Title: Sus scrofa XPOT, Exportin-T [A0A287A547]

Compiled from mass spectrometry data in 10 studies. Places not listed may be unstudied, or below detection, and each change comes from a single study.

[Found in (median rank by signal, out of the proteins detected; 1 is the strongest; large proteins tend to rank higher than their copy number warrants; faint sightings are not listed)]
pituitary gland | no. 1400 of 6400 (1 study)
pancreatic ductal organoids | no. 1800 of 8300 (1 study)
anterior pituitary cells | no. 1900 of 6400 (1 study)
pancreas | no. 2200 of 6500 (2 studies, 1800 to 2700)
caudate nucleus | no. 2100 of 5100 (1 study)
liver | no. 2500 of 5600 (1 study)
proximal colon | no. 2100 of 3500 (1 study)
granulosa cells | no. 2400 of 4300 (1 study)
cecum | no. 2200 of 3500 (1 study)

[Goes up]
Duchenne muscular dystrophy model (DMD exon 52 deletion) vs wild type, in skeletal muscle (tibialis cranialis) of 3.5-month-old pigs: 1.6x (n=3)